== Flavobacterium johnsoniae rpoB DNA-directed RNA polymerase subunit beta ==

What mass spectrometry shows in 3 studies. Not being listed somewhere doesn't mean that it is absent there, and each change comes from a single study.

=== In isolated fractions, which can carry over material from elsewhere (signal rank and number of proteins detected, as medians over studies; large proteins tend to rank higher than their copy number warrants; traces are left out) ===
- cultured cells, soluble fraction: #3 of 2400 (1 study)
- cultured cells, membranes: #60 of 1700 (2 studies, 47 to 72)
- cultured cells, culture medium: #140 of 1200 (1 study)
- cultured cells, outer membrane: #240 of 1800 (1 study)